Proteins of immortalized human lens epithelial cells (iHLEC-NY2) cultured at 35 °C

iHLEC-NY2 is a human lens epithelial cell line immortalized with a modified SV40 large T antigen. Here the cells were grown at 35.0 °C, the temperature the study treats as normal for the human lens, and whole-cell protein was analysed by shotgun LC-MS/MS with spectral counting. The lens epithelium is the single layer of dividing cells on the front of the lens that gives rise to the fibre cells making up most of the lens.

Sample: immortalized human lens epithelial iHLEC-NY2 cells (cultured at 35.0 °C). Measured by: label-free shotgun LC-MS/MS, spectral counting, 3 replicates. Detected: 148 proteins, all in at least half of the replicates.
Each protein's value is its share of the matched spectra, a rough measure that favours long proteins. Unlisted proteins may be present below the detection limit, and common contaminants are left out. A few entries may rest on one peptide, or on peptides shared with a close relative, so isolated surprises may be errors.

| Rank | Gene name | Share (%) | Found in |
| --- | --- | --- | --- |
| 1 | VIM | 8.1 | 3/3 |
| 2 | ACTB | 7.7 | 3/3 |
| 3 | ACTA2 | 4.7 | 3/3 |
| 4 | TUBB | 2.6 | 3/3 |
| 5 | TUBB4B | 2 | 3/3 |
| 6 | GAPDH | 2 | 3/3 |
| 7 | TUBB4A | 1.7 | 3/3 |
| 8 | TUBB2A | 1.6 | 3/3 |
| 9 | ACTBL2 | 1.6 | 3/3 |
| 10 | PKM | 1.6 | 3/3 |
| 11 | TUBA1A | 1.6 | 3/3 |
| 12 | TUBB3 | 1.5 | 3/3 |
| 13 | ENO1 | 1.5 | 3/3 |
| 14 | KRT7 | 1.5 | 3/3 |
| 15 | TUBA1B | 1.4 | 2/3 |
| 16 | KRT8 | 1.4 | 3/3 |
| 17 | FLNA | 1.3 | 3/3 |
| 18 | EEF1A1 | 1.3 | 3/3 |
| 19 | MYH9 | 1.2 | 3/3 |
| 20 | TUBA3C | 1.1 | 3/3 |
| 21 | HSP90AB1 | 1.1 | 3/3 |
| 22 | PPIA | 0.96 | 3/3 |
| 23 | HSP90AA1 | 0.94 | 3/3 |
| 24 | ALDOA | 0.92 | 3/3 |
| 25 | TUBA4A | 0.91 | 2/3 |
| 26 | ANXA2 | 0.84 | 3/3 |
| 27 | TUBA3E | 0.77 | 2/3 |
| 28 | TPI1 | 0.76 | 3/3 |
| 29 | LDHA | 0.67 | 3/3 |
| 30 | TUBB8B | 0.63 | 3/3 |
| 31 | TUBB6 | 0.59 | 3/3 |
| 32 | H2BC14 | 0.58 | 2/3 |
| 33 | H2BC26 | 0.58 | 3/3 |
| 34 | KRT19 | 0.57 | 3/3 |
| 35 | TUBA8 | 0.57 | 2/3 |
| 36 | H4C1 | 0.52 | 3/3 |
| 37 | EEF1A2 | 0.52 | 2/3 |
| 38 | HSPA8 | 0.46 | 3/3 |
| 39 | LDHB | 0.46 | 3/3 |
| 40 | MYL6 | 0.44 | 3/3 |
| 41 | PFN1 | 0.41 | 3/3 |
| 42 | MSN | 0.39 | 3/3 |
| 43 | ANXA2P2 | 0.37 | 2/3 |
| 44 | TKT | 0.37 | 3/3 |
| 45 | LMNA | 0.37 | 3/3 |
| 46 | NPM1 | 0.36 | 3/3 |
| 47 | H2AC1 | 0.36 | 3/3 |
| 48 | ANXA1 | 0.35 | 3/3 |
| 49 | LGALS1 | 0.35 | 3/3 |
| 50 | AKR1B1 | 0.34 | 3/3 |
| 51 | ENO2 | 0.33 | 3/3 |
| 52 | ACTN4 | 0.33 | 3/3 |
| 53 | FLNB | 0.32 | 3/3 |
| 54 | HSPD1 | 0.31 | 3/3 |
| 55 | ATP8A2 | 0.3 | 3/3 |
| 56 | ENO3 | 0.29 | 3/3 |
| 57 | H2AC4 | 0.28 | 2/3 |
| 58 | HNRNPA2B1 | 0.28 | 3/3 |
| 59 | PGK1 | 0.27 | 3/3 |
| 60 | MYL6B | 0.26 | 2/3 |
| 61 | HSP90AB2P | 0.26 | 3/3 |
| 62 | TAGLN2 | 0.25 | 3/3 |
| 63 | TRAP1 | 0.24 | 3/3 |
| 64 | P4HB | 0.24 | 3/3 |
| 65 | HSP90AA4P | 0.22 | 3/3 |
| 66 | HSPA5 | 0.22 | 3/3 |
| 67 | PPIAL4A | 0.21 | 2/3 |
| 68 | H2BC1 | 0.21 | 3/3 |
| 69 | ACTN1 | 0.2 | 2/3 |
| 70 | EEF2 | 0.2 | 3/3 |
| 71 | KRT18 | 0.19 | 3/3 |
| 72 | S100A6 | 0.19 | 2/3 |
| 73 | YWHAZ | 0.19 | 3/3 |
| 74 | HSPA2 | 0.19 | 2/3 |
| 75 | CFL1 | 0.19 | 3/3 |
| 76 | HSPA9 | 0.18 | 3/3 |
| 77 | HSP90B1 | 0.18 | 3/3 |
| 78 | TUBAL3 | 0.18 | 3/3 |
| 79 | PDIA3 | 0.18 | 3/3 |
| 80 | PGAM1 | 0.17 | 3/3 |
| 81 | HSPE1 | 0.17 | 3/3 |
| 82 | PRDX1 | 0.17 | 3/3 |
| 83 | GSTP1 | 0.16 | 2/3 |
| 84 | LDHAL6A | 0.16 | 3/3 |
| 85 | CTSD | 0.16 | 3/3 |
| 86 | UBA1 | 0.15 | 3/3 |
| 87 | VDAC2 | 0.15 | 2/3 |
| 88 | USP17L1 | 0.15 | 2/3 |
| 89 | AKR1B15 | 0.14 | 3/3 |
| 90 | RPS27A | 0.14 | 2/3 |
| 91 | RPS8 | 0.14 | 3/3 |
| 92 | HSPA1A | 0.13 | 2/3 |
| 93 | CLIC1 | 0.13 | 2/3 |
| 94 | RAPSN | 0.12 | 3/3 |
| 95 | MYH10 | 0.12 | 3/3 |
| 96 | RTN4 | 0.12 | 3/3 |
| 97 | ATP5F1A | 0.12 | 3/3 |
| 98 | TUBB1 | 0.12 | 2/3 |
| 99 | HSP90AB3P | 0.12 | 2/3 |
| 100 | ANXA5 | 0.12 | 3/3 |
| 101 | CKAP4 | 0.12 | 3/3 |
| 102 | MT1E | 0.12 | 3/3 |
| 103 | MT1G | 0.11 | 2/3 |
| 104 | S100A11 | 0.11 | 2/3 |
| 105 | HNRNPU | 0.11 | 3/3 |
| 106 | RPSA | 0.1 | 2/3 |
| 107 | RPL8 | 0.1 | 2/3 |
| 108 | CFL2 | 0.1 | 2/3 |
| 109 | VDAC1 | 0.1 | 3/3 |
| 110 | RPL11 | 0.1 | 3/3 |
| 111 | GAPDHS | 0.097 | 2/3 |
| 112 | BASP1 | 0.097 | 2/3 |
| 113 | H1-3 | 0.097 | 2/3 |
| 114 | CLCF1 | 0.091 | 2/3 |
| 115 | FKBP1A | 0.088 | 2/3 |
| 116 | ACTN2 | 0.088 | 3/3 |
| 117 | RPL18 | 0.088 | 3/3 |
| 118 | PPIB | 0.088 | 3/3 |
| 119 | MDH2 | 0.088 | 3/3 |
| 120 | SLC25A5 | 0.087 | 2/3 |
| 121 | SLC25A3 | 0.085 | 3/3 |
| 122 | YWHAG | 0.082 | 2/3 |
| 123 | HNRNPC | 0.082 | 2/3 |
| 124 | CLTC | 0.082 | 2/3 |
| 125 | H3-4 | 0.073 | 2/3 |
| 126 | VCP | 0.073 | 2/3 |
| 127 | CCDC25 | 0.073 | 2/3 |
| 128 | TGM2 | 0.073 | 2/3 |
| 129 | NACA | 0.07 | 3/3 |
| 130 | PEBP1 | 0.07 | 3/3 |
| 131 | STMN1 | 0.07 | 3/3 |
| 132 | ATP1A1 | 0.067 | 2/3 |
| 133 | CCT8 | 0.067 | 2/3 |
| 134 | RAN | 0.067 | 2/3 |
| 135 | SHROOM3 | 0.067 | 2/3 |
| 136 | NCL | 0.067 | 2/3 |
| 137 | PSAP | 0.067 | 2/3 |
| 138 | ALDOC | 0.067 | 2/3 |
| 139 | RPS2 | 0.067 | 2/3 |
| 140 | RPS3 | 0.064 | 2/3 |
| 141 | RPS14 | 0.064 | 2/3 |
| 142 | H2BK1 | 0.051 | 2/3 |
| 143 | HSPA4 | 0.051 | 2/3 |
| 144 | HSPB1 | 0.051 | 2/3 |
| 145 | FUBP1 | 0.048 | 2/3 |
| 146 | SOD2 | 0.048 | 2/3 |
| 147 | MYH11 | 0.048 | 2/3 |
| 148 | GDI2 | 0.048 | 2/3 |

The top of the list is dominated by the cytoskeleton: vimentin, cytoplasmic and smooth-muscle actin, several tubulins, filamin-A and myosin-9. Glycolytic enzymes (GAPDH, pyruvate kinase, enolase, aldolase, triosephosphate isomerase, lactate dehydrogenase) follow, as is typical of cultured cells, along with simple-epithelium keratins 7, 8 and 19. Spectral counts from a low-resolution ion trap cannot reliably separate closely related actin and tubulin isoforms, so individual isoform assignments should be read with caution. Values are each protein's share of all spectra in the sample, not absolute amounts. The three replicates are repeat cultures of one cell line, and so derive from a single donor.